**Triticum aestivum Small ribosomal subunit protein uS3c (rps3)**

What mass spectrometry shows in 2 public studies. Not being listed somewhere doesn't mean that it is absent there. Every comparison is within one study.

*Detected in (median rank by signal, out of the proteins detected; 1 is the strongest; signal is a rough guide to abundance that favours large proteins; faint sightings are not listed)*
- leaf [#120 of 4100 (1 study)]
- root [#2500 of 6100 (1 study)]

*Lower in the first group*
- drought (20% PEG-6000, 8 days) vs control, in leaves of hydroponically grown wheat seedlings (cultivar Leningradskaya 6): 1.6× (n=3)